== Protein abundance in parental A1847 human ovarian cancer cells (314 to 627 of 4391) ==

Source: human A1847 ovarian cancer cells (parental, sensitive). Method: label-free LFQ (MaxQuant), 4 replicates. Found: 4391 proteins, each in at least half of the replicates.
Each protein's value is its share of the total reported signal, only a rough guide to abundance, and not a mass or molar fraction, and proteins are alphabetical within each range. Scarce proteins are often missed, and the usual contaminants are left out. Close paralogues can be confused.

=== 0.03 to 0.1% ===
  AARS1
  ABCE1
  ABCF1
  ACAT1
  ACO2
  ACTR2
  ACTR3
  ADH5
  ADK
  AHSA1
  AK2
  AKR1B1
  ALDOC
  ALYREF
  ANP32B
  ANXA11
  ANXA7
  AP2B1
  ARF1/ARF3
  ARPC4
  ATL3
  ATP2A2
  ATP5PO
  BASP1
  BSG
  BTF3
  BUB3
  C1QBP
  CACYBP
  CAD
  CALU
  CAND1
  CAPN2
  CAPRIN1
  CAPZA1
  CAPZB
  CBR1
  CBS
  CBX3
  CCN1
  CD44
  CDK1
  CDKN2A
  CDV3
  CHORDC1
  CKAP5
  CLUH
  COG5
  COPB1
  COPB2
  COPG1
  CS
  CSDE1
  CSTB
  CTTN
  CYRIB
  DBI
  DCTN1
  DCTN2
  DDB1
  DDX1
  DDX17
  DDX18
  DDX3X/DDX3Y
  DEK
  DHX15
  DNAJA1
  DNAJC9
  DNMT1
  DST
  ECHS1
  EEF1A2
  EHD1
  EHD2
  EIF2S1
  EIF2S2
  EIF3C/EIF3CL
  EIF3D
  EIF3E
  EIF3F
  EIF3G
  EIF3I
  EIF3L
  EIF3M
  EIF4A3
  EIF4G1
  EIF4G2
  EIF5A/EIF5AL1
  EIF5B
  ELAVL1
  ENO2
  EPB41L2
  ERH
  ERP29
  ESD
  ESYT1
  ETF1
  FAM50A
  FEN1
  FH
  FKBP1A
  FKBP3
  FUBP1
  GARS1
  GART
  GLOD4
  GLRX3
  GMPS
  GOT1
  GSPT1
  GSTO1
  GTPBP4
  H2BC21/H2BC3/H2BC17/…
  HADHB
  HARS1
  HDGF
  HINT1
  HK1
  HNRNPA3
  HNRNPDL
  HNRNPF
  HNRNPH1
  HNRNPR
  HSD17B10
  HYOU1
  IMMT
  ITGB1
  KHDRBS1
  LARP1
  LASP1
  LMNB2
  LONP1
  LTA4H
  MACROH2A1
  MAT2A
  MCM2
  MCM5
  MCM6
  MKI67
  MSN
  MYBBP1A
  NAA15
  NASP
  NCAPD2
  NCAPD3
  NMT1
  NOP56
  NOP58
  NPEPPS
  NSFL1C
  OLA1
  PAFAH1B1
  PGD
  PGLS
  PHPT1
  PLS3
  PNP
  PPM1G
  PPME1
  PPP1CA
  PRDX2
  PRDX3
  PRDX5
  PRMT1
  PRMT5
  PRPF19
  PSMA1
  PSMA2
  PSMA3
  PSMA4
  PSMB4
  PSMB5
  PSMB6
  PSMC1
  PSMC2
  PSMC4
  PSMC5
  PSMC6
  PSMD1
  PSMD11
  PSMD13
  PSMD3
  PSME1
  PSME3
  PTGES3
  QARS1
  RAB14
  RAD23B
  RANGAP1
  RBM14
  RBM3
  RCC1
  RNH1
  RPA1
  RPL10
  RPL13A/RPL13AP3
  RPL15
  RPL19
  RPL24
  RPL29
  RPL30
  RPL34
  RPL9
  RPLP1
  RPS10/RPS10P5
  RPS16
  RPS17
  RPS26/RPS26P11
  RPS5
  RRBP1
  RSL1D1
  RTCB
  RTN4
  S100A10
  S100A11
  S100A6
  SARNP
  SEC22B
  SEC23A
  SEC24C
  SEPTIN11
  SEPTIN2
  SEPTIN7
  SEPTIN9
  SERBP1
  SHMT2
  SLC25A24
  SLC25A5
  SLC3A2
  SMC2
  SMC3
  SND1
  SNRPD2
  SNRPD3
  SRI
  SRRM2
  SRSF1
  SRSF3
  SRSF7
  SSB
  SSBP1
  SSRP1
  STMN1
  STOML2
  STRAP
  SUGT1
  SUMO2/SUMO4/SUMO3
  TARS1
  TBCA
  TFRC
  TMOD3
  TMPO
  TMX1
  TNPO1
  TPD52L2
  TPM1
  TPR
  TXNDC5
  TXNRD1
  U2AF2
  UBE2I
  UBE2N/UBE2NL
  UBR4
  UGDH
  UPF1
  UQCRC1
  UQCRC2
  USP14
  USP5
  WDR1
  XPO1
  YARS1
  ZYX

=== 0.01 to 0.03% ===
  ACADVL
  ACOT7
  ARF4
  ARPC2
  BZW1
  CAPN1
  CAST
  CAVIN2
  CTNNB1
  CYB5R3
  DNAJA2
  DNM2
  ECPAS
  EIF2A
  FHL2
  FUBP3
  GNAI2
  H2AZ2/H2AZ1
  HNRNPH3
  KPNA3
  LARS1
  MTREX
  NQO1
  NUTF2
  PDHB
  PFDN5
  PKN2
  PSMD6
  RDX
  RPL26L1/RPL26
  RPS24
  RPS27
  SCP2
  SFXN1
  SRP68
  SRP72
  SRSF9
  TSN
  TWF2
  UBA6
  UBAP2L